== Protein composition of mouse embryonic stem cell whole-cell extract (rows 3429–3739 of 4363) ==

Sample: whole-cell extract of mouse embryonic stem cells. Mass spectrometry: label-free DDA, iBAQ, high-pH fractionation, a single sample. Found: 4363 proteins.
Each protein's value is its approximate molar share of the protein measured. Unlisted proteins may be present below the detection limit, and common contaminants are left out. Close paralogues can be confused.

rank,symbol,protein_name,share (ppm)
3429,Odc1,Ornithine decarboxylase,1.3
3430,Gna13,Guanine nucleotide-binding protein subunit alpha-13,1.3
3431,Mybl2,Myb-related protein B,1.3
3432,Myo6,Unconventional myosin-VI,1.3
3433,Rbm5,RNA-binding protein 5,1.3
3434,Tpd52l1,Tumor protein D53,1.3
3435,Erc1,ELKS/Rab6-interacting/CAST family member 1,1.3
3436,Cdk13,Cyclin-dependent kinase 13,1.3
3437,Rai14,Ankycorbin,1.3
3438,Ccdc50,Coiled-coil domain-containing protein 50,1.3
3439,Snx15,Sorting nexin-15,1.3
3440,Znf692,Zinc finger protein 692,1.3
3441,Pdcd7,Programmed cell death protein 7,1.3
3442,Exoc5,Exocyst complex component 5,1.3
3443,Ice1,Little elongation complex subunit 1,1.3
3444,Pmpca,Mitochondrial-processing peptidase subunit alpha,1.3
3445,Setd1a,Histone-lysine N-methyltransferase SETD1A,1.3
3446,Pde12,"2',5'-phosphodiesterase 12",1.3
3447,Tmem126b,"Complex I assembly factor TMEM126B, mitochondrial",1.3
3448,Ddx55,ATP-dependent RNA helicase DDX55,1.3
3449,Ercc1,DNA excision repair protein ERCC-1,1.3
3450,Vcpip1,Deubiquitinating protein VCPIP1,1.3
3451,Abcb6,ATP-binding cassette sub-family B member 6,1.3
3452,Gan,Gigaxonin,1.3
3453,Rigi,Antiviral innate immune response receptor RIG-I,1.3
3454,Znf143,Zinc finger protein 143,1.2
3455,Cdk12,Cyclin-dependent kinase 12,1.2
3456,Tars2,"Threonine--tRNA ligase, mitochondrial",1.2
3457,Wdr83,WD repeat domain-containing protein 83,1.2
3458,Tcirg1,V-type proton ATPase subunit a,1.2
3459,Aurka,Aurora kinase A,1.2
3460,Papss1,Bifunctional 3'-phosphoadenosine 5'-phosphosulfate synthase 1,1.2
3461,Oxnad1,Oxidoreductase NAD-binding domain-containing protein 1,1.2
3462,Stk4,Serine/threonine-protein kinase 4,1.2
3463,Commd3,COMM domain-containing protein 3,1.2
3464,Xrcc6,X-ray repair cross-complementing protein 6,1.2
3465,Bid,BH3-interacting domain death agonist,1.2
3466,Vps18,Vacuolar protein sorting-associated protein 18 homolog,1.2
3467,Kras,GTPase KRas,1.2
3468,Ate1,Arginyl-tRNA--protein transferase 1,1.2
3469,Hbs1l,HBS1-like protein,1.2
3470,5730455P16Rik,Protein Njmu-R1,1.2
3471,Thap12,52 kDa repressor of the inhibitor of the protein kinase,1.2
3472,Znf423,Zinc finger protein 423,1.2
3473,Cacul1,CDK2-associated and cullin domain-containing protein 1,1.2
3474,Ice2,Little elongation complex subunit 2,1.2
3475,N4bp3,NEDD4-binding protein 3,1.2
3476,Cdkl2,Cyclin-dependent kinase-like 2,1.2
3477,Med30,Mediator of RNA polymerase II transcription subunit 30,1.2
3478,Ppic,Peptidyl-prolyl cis-trans isomerase C,1.2
3479,Ints4,Integrator complex subunit 4,1.2
3480,Sumf1,Formylglycine-generating enzyme,1.2
3481,Fkbp10,Peptidyl-prolyl cis-trans isomerase FKBP10,1.2
3482,Cers4,Ceramide synthase 4,1.2
3483,Nthl1,Endonuclease III-like protein 1,1.2
3484,Pelo,Protein pelota homolog,1.2
3485,Tbc1d13,TBC1 domain family member 13,1.2
3486,Ecpas,Proteasome adapter and scaffold protein ECM29,1.2
3487,Rpp38,Ribonuclease P protein subunit p38,1.2
3488,Zfp980,Zinc finger protein 980,1.2
3489,Dcp1a,mRNA-decapping enzyme 1A,1.2
3490,Mus81,Structure-specific endonuclease subunit MUS81,1.2
3491,Eps8l2,Epidermal growth factor receptor kinase substrate 8-like protein 2,1.2
3492,Bcl2l1,Bcl-2-like protein 1,1.2
3493,Lin52,Protein lin-52 homolog,1.2
3494,Sars2,"Serine--tRNA ligase, mitochondrial",1.2
3495,Msh3,DNA mismatch repair protein,1.2
3496,Stk10,Serine/threonine-protein kinase 10,1.2
3497,Znf346,Zinc finger protein 346,1.2
3498,Midn,Midnolin,1.2
3499,Cbx6,Chromobox protein homolog 6,1.2
3500,Ric8b,Chaperone Ric-8B,1.2
3501,Lztr1,Leucine-zipper-like transcriptional regulator 1,1.2
3502,Arl8a,ADP-ribosylation factor-like protein 8A,1.2
3503,Bccip,BRCA2 and CDKN1A-interacting protein,1.2
3504,Efl1,Elongation factor-like GTPase 1,1.2
3505,Gas2l1,GAS2-like protein 1,1.2
3506,Ankhd1,Ankyrin repeat and KH domain containing 1,1.2
3507,Lamc1,Laminin subunit gamma-1,1.2
3508,Sptlc2,Serine palmitoyltransferase 2,1.1
3509,Ehd4,EH domain-containing protein 4,1.1
3510,Mtm1,Myotubularin,1.1
3511,Polr3b,DNA-directed RNA polymerase III subunit RPC2,1.1
3512,Def6,Differentially expressed in FDCP 6,1.1
3513,S100a13,Protein S100-A13,1.1
3514,Dip2c,Dip2c protein,1.1
3515,Rmdn3,Regulator of microtubule dynamics protein 3,1.1
3516,Papola,Poly(A) polymerase alpha,1.1
3517,Tulp3,Tubby-related protein 3,1.1
3518,Rprd2,Regulation of nuclear pre-mRNA domain-containing protein 2,1.1
3519,Smap2,Stromal membrane-associated protein 2,1.1
3520,Ufl1,E3 UFM1-protein ligase 1,1.1
3521,Hsf2,Heat shock factor protein 2,1.1
3522,Zfp217,Zinc finger protein 217,1.1
3523,Hexim2,Protein HEXIM2,1.1
3524,Cyp51a1,Lanosterol 14-alpha demethylase,1.1
3525,Mcl1,Induced myeloid leukemia cell differentiation protein Mcl-1 homolog,1.1
3526,Pura,Transcriptional activator protein Pur-alpha,1.1
3527,Ints3,Integrator complex subunit 3,1.1
3528,Usp4,Ubiquitin carboxyl-terminal hydrolase 4,1.1
3529,Krit1,Krev interaction trapped protein 1,1.1
3530,Usp47,Ubiquitin carboxyl-terminal hydrolase 47,1.1
3531,Hectd3,E3 ubiquitin-protein ligase HECTD3,1.1
3532,Esyt2,Extended synaptotagmin-2,1.1
3533,Ndufs2,"NADH dehydrogenase [ubiquinone] iron-sulfur protein 2, mitochondrial",1.1
3534,Hax1,HCLS1-associated protein X-1,1.1
3535,Vps52,Vacuolar protein sorting-associated protein 52 homolog,1.1
3536,Ift57,Intraflagellar transport protein 57 homolog,1.1
3537,Raf1,RAF proto-oncogene serine/threonine-protein kinase,1.1
3538,Tmf1,TATA element modulatory factor,1.1
3539,Ldb1,LIM domain-binding protein 1,1.1
3540,Pnpla6,Patatin-like phospholipase domain-containing protein 6,1.1
3541,Paxip1,PAX-interacting protein 1,1.1
3542,Dicer1,Endoribonuclease Dicer,1.1
3543,Acsf2,"Medium-chain acyl-CoA ligase ACSF2, mitochondrial",1.1
3544,Ldah,Lipid droplet-associated hydrolase,1.1
3545,Txnip,Thioredoxin-interacting protein,1.1
3546,Nufip1,FMR1-interacting protein NUFIP1,1.1
3547,Kntc1,Kinetochore-associated protein 1,1.1
3548,Tacc1,Transforming acidic coiled-coil-containing protein 1,1.1
3549,Tnip1,TNFAIP3-interacting protein 1,1.1
3550,Dcaf1,DDB1- and CUL4-associated factor 1,1.1
3551,Ppp2r5c,Serine/threonine-protein phosphatase 2A 56 kDa regulatory subunit gamma isoform,1.1
3552,Rbm12,RNA-binding protein 12,1.1
3553,Tmem263,Transmembrane protein 263,1.1
3554,Rpap3,RNA polymerase II-associated protein 3,1.1
3555,Tab3,TGF-beta-activated kinase 1 and MAP3K7-binding protein 3,1.1
3556,Ubr4,E3 ubiquitin-protein ligase UBR4,1.1
3557,Pus7,Pseudouridylate synthase 7 homolog,1.1
3558,Nubpl,Iron-sulfur cluster transfer protein NUBPL,1.1
3559,Mrtfb,Myocardin-related transcription factor B,1.1
3560,Kyat3,Kynurenine--oxoglutarate transaminase 3,1.1
3561,Slc35f2,Solute carrier family 35 member F2,1.1
3562,Cep85,Centrosomal protein of 85 kDa,1.1
3563,Dhx33,ATP-dependent RNA helicase DHX33,1.1
3564,Tfip11,Tuftelin-interacting protein 11,1.1
3565,Arhgef25,Rho guanine nucleotide exchange factor 25,1
3566,Mrm1,"rRNA methyltransferase 1, mitochondrial",1
3567,Etfdh,"Electron transfer flavoprotein-ubiquinone oxidoreductase, mitochondrial",1
3568,Nipsnap3b,Protein NipSnap homolog 3B,1
3569,Dync1li2,Cytoplasmic dynein 1 light intermediate chain 2,1
3570,Cnnm2,Metal transporter CNNM2,1
3571,Gls,"Glutaminase kidney isoform, mitochondrial",1
3572,Ercc3,General transcription and DNA repair factor IIH helicase/translocase subunit XPB,1
3573,Aim2,Interferon-inducible protein AIM2,1
3574,Dag1,Dystroglycan 1,1
3575,Lars2,"Probable leucine--tRNA ligase, mitochondrial",1
3576,Kif13b,Kinesin-like protein,1
3577,Fsd1l,FSD1-like protein,1
3578,Cert1,Ceramide transfer protein,1
3579,Hsdl2,Hydroxysteroid dehydrogenase-like protein 2,1
3580,Ddi2,Protein DDI1 homolog 2,1
3581,Flot1,Flotillin-1,1
3582,Tp53bp1,TP53-binding protein 1,1
3583,Arhgef1,Rho guanine nucleotide exchange factor 1,1
3584,Slc7a3,Cationic amino acid transporter 3,1
3585,Rnf40,E3 ubiquitin-protein ligase BRE1B,1
3586,Aspm,Abnormal spindle-like microcephaly-associated protein homolog,1
3587,Osbp,Oxysterol-binding protein 1,1
3588,Ptcd1,"Pentatricopeptide repeat-containing protein 1, mitochondrial",0.99
3589,Fgd1,"FYVE, RhoGEF and PH domain-containing protein 1",0.99
3590,Sirt1,NAD-dependent protein deacetylase sirtuin-1,0.99
3591,Znf462,Zinc finger protein 462,0.99
3592,Kmt2b,Histone-lysine N-methyltransferase 2B,0.99
3593,Adarb1,Double-stranded RNA-specific editase 1,0.99
3594,Llgl1,Lethal(2) giant larvae protein homolog 1,0.99
3595,Gemin4,Gem (Nuclear organelle) associated protein 4,0.99
3596,Mrm3,"rRNA methyltransferase 3, mitochondrial",0.98
3597,Mthfsd,Methenyltetrahydrofolate synthase domain-containing protein,0.98
3598,Nfrkb,Nuclear factor related to kappa-B-binding protein,0.98
3599,Gipc1,PDZ domain-containing protein GIPC1,0.98
3600,Fiz1,Flt3-interacting zinc finger protein 1,0.98
3601,Ubp1,Upstream-binding protein 1,0.98
3602,Fto,Alpha-ketoglutarate-dependent dioxygenase FTO,0.97
3603,Exoc7,Exocyst complex component 7,0.97
3604,Pisd,"Phosphatidylserine decarboxylase proenzyme, mitochondrial",0.97
3605,Chd1l,Chromodomain-helicase-DNA-binding protein 1-like,0.97
3606,Scp2,Sterol carrier protein 2,0.97
3607,Snrnp35,U11/U12 small nuclear ribonucleoprotein 35 kDa protein,0.97
3608,Rnf113a1,Ring finger protein 113A1,0.96
3609,Taf6,Transcription initiation factor TFIID subunit 6,0.96
3610,Suv39h1,Histone-lysine N-methyltransferase SUV39H1,0.96
3611,Zfp981,Zinc finger protein 981,0.96
3612,Kif2a,Kinesin-like protein KIF2A,0.95
3613,Dus2,tRNA-dihydrouridine(20) synthase [NAD(P)+]-like,0.95
3614,Rbms1,"RNA-binding motif, single-stranded-interacting protein 1",0.95
3615,Cpne1,Copine-1,0.95
3616,Sec23a,Protein transport protein Sec23A,0.94
3617,Znf532,Zinc finger protein 532,0.94
3618,Pwwp3a,PWWP domain-containing DNA repair factor 3A,0.94
3619,Nomo1,BOS complex subunit NOMO1,0.94
3620,Ilkap,Integrin-linked kinase-associated serine/threonine phosphatase 2C,0.94
3621,Ctu1,Cytoplasmic tRNA 2-thiolation protein 1,0.93
3622,Fbrs,Probable fibrosin-1,0.93
3623,Reps1,RalBP1-associated Eps domain-containing protein 1,0.93
3624,Tbc1d23,TBC1 domain family member 23,0.93
3625,Nepro,Nucleolus and neural progenitor protein,0.93
3626,Ranbp17,Ran-binding protein 17,0.93
3627,Ttll12,Tubulin--tyrosine ligase-like protein 12,0.93
3628,Gsdma3,Gasdermin-A3,0.92
3629,Fbxo30,F-box only protein 30,0.92
3630,Pgm2,Phosphopentomutase,0.92
3631,Mcam,Cell surface glycoprotein MUC18,0.92
3632,Rmdn1,Regulator of microtubule dynamics protein 1,0.92
3633,Septin10,Septin-10,0.92
3634,Afg3l1,Mitochondrial inner membrane m-AAA protease component AFG3L1,0.91
3635,Pms2,Mismatch repair endonuclease PMS2,0.91
3636,Riox1,Ribosomal oxygenase 1,0.91
3637,Rpn2,Dolichyl-diphosphooligosaccharide--protein glycosyltransferase subunit 2,0.91
3638,Ykt6,Synaptobrevin homolog YKT6,0.9
3639,Cnpy4,Protein canopy homolog 4,0.9
3640,Rbbp6,E3 ubiquitin-protein ligase RBBP6,0.9
3641,Bicd2,Protein bicaudal D homolog 2,0.9
3642,Usp8,Ubiquitin carboxyl-terminal hydrolase 8,0.9
3643,Polr3d,DNA-directed RNA polymerase III subunit RPC4,0.9
3644,Gli2,Zinc finger protein GLI2,0.89
3645,Suv39h2,Histone-lysine N-methyltransferase SUV39H2,0.88
3646,Top3b,DNA topoisomerase 3-beta-1,0.88
3647,Phrf1,PHD and RING finger domain-containing protein 1,0.88
3648,Znf668,Zinc finger protein 668,0.88
3649,Rock2,Rho-associated protein kinase 2,0.88
3650,2810408A11Rik,RIKEN cDNA 2810408A11 gene,0.88
3651,Msi1,RNA-binding protein Musashi homolog 1,0.88
3652,Rnf220,E3 ubiquitin-protein ligase Rnf220,0.88
3653,Clybl,"Citramalyl-CoA lyase, mitochondrial",0.88
3654,Aldh18a1,Delta-1-pyrroline-5-carboxylate synthase,0.87
3655,Yaf2,YY1-associated factor 2,0.87
3656,Pvr,Poliovirus receptor,0.87
3657,Aco1,Cytoplasmic aconitate hydratase,0.87
3658,Ptges2,Prostaglandin E synthase 2,0.87
3659,Ctr9,RNA polymerase-associated protein CTR9 homolog,0.87
3660,Topors,E3 ubiquitin-protein ligase Topors,0.87
3661,Fancd2,Fanconi anemia group D2 protein homolog,0.87
3662,Sdf2,Stromal cell-derived factor 2,0.87
3663,Mrpl19,Large ribosomal subunit protein bL19m,0.86
3664,Spata13,Spermatogenesis-associated protein 13,0.86
3665,Dmrt1,Doublesex- and mab-3-related transcription factor 1,0.86
3666,Gpsm1,G-protein-signaling modulator 1,0.85
3667,Chkb,Choline/ethanolamine kinase,0.85
3668,Nelfa,Negative elongation factor A,0.85
3669,Parvb,Beta-parvin,0.85
3670,Arfgef2,Brefeldin A-inhibited guanine nucleotide-exchange protein 2,0.85
3671,Cds2,Phosphatidate cytidylyltransferase 2,0.85
3672,Letm1,Mitochondrial proton/calcium exchanger protein,0.84
3673,Raver2,Ribonucleoprotein PTB-binding 2,0.84
3674,FAM120A,Constitutive coactivator of PPAR-gamma-like protein 1,0.84
3675,Acad11,Acyl-CoA dehydrogenase family member 11,0.84
3676,Tmed2,Transmembrane emp24 domain-containing protein 2,0.83
3677,Schip1,Schwannomin-interacting protein 1,0.83
3678,Mospd2,Motile sperm domain-containing protein 2,0.83
3679,Chd8,Chromodomain-helicase-DNA-binding protein 8,0.83
3680,Pds5b,Sister chromatid cohesion protein PDS5 homolog B,0.83
3681,Eri3,ERI1 exoribonuclease 3,0.83
3682,Macf1,"Microtubule-actin cross-linking factor 1, isoforms 1/2/3/4",0.83
3683,Ankrd16,Ankyrin repeat domain-containing protein 16,0.83
3684,Clasrp,CLK4-associating serine/arginine rich protein,0.83
3685,Iars2,"Isoleucine--tRNA ligase, mitochondrial",0.82
3686,Mtres1,Mitochondrial transcription rescue factor 1,0.82
3687,Zfp512b,Zinc finger protein 512B,0.82
3688,Elovl1,Very long chain fatty acid elongase 1,0.82
3689,Orc3,Origin recognition complex subunit 3,0.82
3690,Firrm,FIGNL1-interacting regulator of recombination and mitosis,0.81
3691,Strada,STE20-related kinase adapter protein alpha,0.81
3692,Naa16,"N-alpha-acetyltransferase 16, NatA auxiliary subunit",0.81
3693,Wfs1,Wolframin,0.81
3694,Sbno1,Protein strawberry notch homolog 1,0.81
3695,Miga1,Mitoguardin 1,0.81
3696,Rabl6,Rab-like protein 6,0.81
3697,Pars2,"Probable proline--tRNA ligase, mitochondrial",0.81
3698,Sipa1l3,Signal-induced proliferation-associated 1-like protein 3,0.81
3699,Arid3b,AT-rich interactive domain-containing protein 3B,0.81
3700,Gfpt2,Glutamine--fructose-6-phosphate aminotransferase [isomerizing] 2,0.81
3701,Mdn1,Midasin,0.8
3702,Map1s,Microtubule-associated protein 1S,0.8
3703,Coq8a,"Atypical kinase COQ8A, mitochondrial",0.8
3704,Leo1,RNA polymerase-associated protein LEO1,0.8
3705,Mlx,Max-like protein X,0.79
3706,Plekhg5,Pleckstrin homology domain-containing family G member 5,0.79
3707,Fsd1,Fibronectin type III and SPRY domain-containing protein 1,0.79
3708,Pck2,"Phosphoenolpyruvate carboxykinase [GTP], mitochondrial",0.79
3709,Vps54,Vacuolar protein sorting-associated protein 54,0.79
3710,Fam193b,Protein FAM193B,0.79
3711,Plekha1,Pleckstrin homology domain-containing family A member 1,0.79
3712,Uggt1,UDP-glucose:glycoprotein glucosyltransferase 1,0.78
3713,Dars2,"Aspartate--tRNA ligase, mitochondrial",0.78
3714,Wdr13,WD repeat-containing protein 13,0.78
3715,Cdyl2,Chromodomain Y-like protein 2,0.78
3716,Mdm4,Protein Mdm4,0.78
3717,Pcbp3,Poly(rC)-binding protein 3,0.78
3718,Znf326,DBIRD complex subunit ZNF326,0.78
3719,Pola1,DNA polymerase alpha catalytic subunit,0.77
3720,Khdc4,KH homology domain-containing protein 4,0.77
3721,Wnk3,Serine/threonine-protein kinase WNK3,0.77
3722,Fam76a,Protein FAM76A,0.77
3723,Stn1,CST complex subunit STN1,0.77
3724,Fanci,Fanconi anemia group I protein homolog,0.77
3725,Xrcc3,DNA repair protein XRCC3,0.76
3726,Tpp1,Tripeptidyl-peptidase 1,0.76
3727,Ctu2,Cytoplasmic tRNA 2-thiolation protein 2,0.76
3728,Trip11,Thyroid hormone receptor interactor 11,0.76
3729,Fbxl18,F-box and leucine-rich repeat protein 18,0.76
3730,Usp33,Ubiquitin carboxyl-terminal hydrolase 33,0.76
3731,Myl6b,Myosin light chain 6B,0.75
3732,Sh3d19,SH3 domain-containing protein 19,0.75
3733,Shq1,Protein SHQ1 homolog,0.75
3734,Ehmt1,Histone-lysine N-methyltransferase EHMT1,0.75
3735,Pias2,E3 SUMO-protein ligase PIAS2,0.75
3736,Clec16a,Protein CLEC16A,0.75
3737,Ccdc22,Coiled-coil domain-containing protein 22,0.74
3738,Arid2,AT-rich interactive domain-containing protein 2,0.74
3739,Ap3m1,AP-3 complex subunit mu-1,0.74